PPD4 – PsbP domain-containing protein 4, chloroplastic, Arabidopsis thaliana [O49292]

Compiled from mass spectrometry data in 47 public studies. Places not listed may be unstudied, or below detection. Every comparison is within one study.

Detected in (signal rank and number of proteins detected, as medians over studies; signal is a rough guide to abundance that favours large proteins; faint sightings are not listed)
seed: #720 of 4400 (2 studies, 420 to 1000)
dry seed: #580 of 2800 (1 study)
leaf: #730 of 2500 (13 studies, middle half 550 to 830)
seedling: #1100 of 4600 (12 studies, middle half 930 to 1500)
rosette: #940 of 3100 (4 studies, 550 to 1600)
whole plant: #1200 of 4800 (4 studies, 820 to 2500)
leaf epidermis: #1400 of 3700 (1 study)
seedling (Arabidopsis thaliana with Actinacidiphila bryophytorum): #1200 of 2400 (1 study)
shoot: #1600 of 4400 (5 studies, 790 to 3200)
leaf epidermis (Arabidopsis thaliana with Fusarium graminearum): #1500 of 3600 (1 study)
seedling (Arabidopsis thaliana with Actinacidiphila cocklensis): #1200 of 2400 (1 study)

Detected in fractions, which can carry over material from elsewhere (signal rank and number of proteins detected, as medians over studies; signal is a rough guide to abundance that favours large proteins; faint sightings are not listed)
shoot, thylakoids: #220 of 2600 (1 study)
seed, monosomes: #620 of 6300 (1 study)
leaf, thylakoid membranes: #300 of 1100 (2 studies, 280 to 320)
leaf, chloroplasts: #340 of 1400 (1 study)
seed, polysomes: #1400 of 5300 (1 study)

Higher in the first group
seeds of Arabidopsis thaliana accession Cvi-0 vs seeds of Arabidopsis thaliana accession Col-0; Cvi-0 vs Col-0, imbibed seeds, monosomal fraction: 3.1× (n=3)
seeds of Arabidopsis thaliana accession Cvi-0 vs seeds of Arabidopsis thaliana accession Col-0; Cvi-0 vs Col-0, imbibed seeds, polysomal fraction: 4× (n=3)
whole seedlings of Arabidopsis thaliana Col-0 grown 3 days in the dark; 24 h white light vs 0 h (etiolated): 2.5× (n=3)
whole seedlings of Arabidopsis thaliana Col-0 grown 3 days in the dark; 48 h white light vs 0 h (etiolated): 3.2× (n=3)
whole seedlings of Arabidopsis thaliana Col-0 grown 3 days in the dark; 72 h white light vs 0 h (etiolated): 4.8× (n=3)
whole seedlings of Arabidopsis thaliana Col-0 grown 3 days in the dark; 96 h white light vs 0 h (etiolated): 4.9× (n=3)
Arabidopsis thaliana cell suspension cultures; light-grown vs dark-grown: 3.4× (n=4)

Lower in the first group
seeds of Arabidopsis thaliana accession Col-0; imbibed (48 h) vs after-ripened seeds, monosomal fraction: 4.5× (n=3)
seeds of Arabidopsis thaliana accession Col-0; imbibed (48 h) vs freshly harvested seeds, polysomal fraction: 2.9× (n=3)
seedlings of Arabidopsis thaliana Col-0; gun1-101 clpc1 double mutant (20 days) vs wild type (11 days): 3.4× (n=3)
whole Arabidopsis thaliana plants; var1-1 mutant vs wild type, under cold stress at 12 °C: quantified only in WT cold (n=3)
Arabidopsis thaliana plants; nitrogen starvation vs control with nitrogen, in atg5 knockout: 1.8× (n=4)